Title: acl-2 (Putative 1-acyl-sn-glycerol-3-phosphate acyltransferase acl-2), Caenorhabditis elegans

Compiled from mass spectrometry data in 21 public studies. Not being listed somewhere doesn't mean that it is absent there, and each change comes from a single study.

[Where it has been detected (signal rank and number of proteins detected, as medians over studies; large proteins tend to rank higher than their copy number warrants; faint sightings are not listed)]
- intestine	no. 860 of 2100 (1 study)
- L4 larva	no. 1800 of 6000 (1 study)
- whole body	no. 2000 of 5200 (6 studies, 1100 to 2400)
- whole animal	no. 2400 of 5500 (2 studies, 1800 to 2900)
- whole organism	no. 2200 of 4100 (6 studies, 1500 to 3200)
- young adult	no. 2500 of 5200 (2 studies, 2100 to 3000)

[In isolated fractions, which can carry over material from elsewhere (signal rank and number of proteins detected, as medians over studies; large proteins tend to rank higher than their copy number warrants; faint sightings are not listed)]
- whole animal, polysomes	no. 320 of 2900 (1 study)
- L4 larva, mitochondria	no. 780 of 5900 (1 study)
- whole animal, insoluble fraction	no. 690 of 3900 (1 study)

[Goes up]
- L3 larvae (exiting dauer) vs dauer larvae — whole daf-2(e1370) mutant Caenorhabditis elegans larvae — quantified only in L3 larva (n=3)
- day 5 vs day 1 of adulthood, wild type — whole adult C. elegans worms — 2.5-fold (n=4)
- day 15 vs day 1 of adulthood, wild type — whole adult C. elegans worms — 1.8-fold (n=4)

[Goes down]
- UV-B (60 mJ/cm2, 6 h) vs mock treatment — whole L1 larvae of Caenorhabditis elegans (wild type N2) — 1.6-fold (n=5)
- UV-B (60 mJ/cm2, 6 h) vs mock treatment — whole L1 larvae of Caenorhabditis elegans lin-52(n771) mutants — 1.7-fold (n=5)

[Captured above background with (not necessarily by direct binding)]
- Sip1 pull-down vs pre-immune serum control, at 20 °C — antiserum co-immunoprecipitations from lysate of mixed-stage Caenorhabditis elegans worms — 4.4-fold (n=3)
- Sip1 pull-down vs pre-immune serum control, at 37 °C — antiserum co-immunoprecipitations from lysate of mixed-stage Caenorhabditis elegans worms — 5.4-fold (n=3)

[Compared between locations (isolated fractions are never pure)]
- gonad vs intestine, single-worm tissue — Caenorhabditis elegans — quantified only in intestine, 1 worm (n=6)
- gonad vs intestine, tissue pooled from five worms — Caenorhabditis elegans — quantified only in intestine, 5 worms (n=4)
- gonad vs intestine — Caenorhabditis elegans — quantified only in intestine (n=3)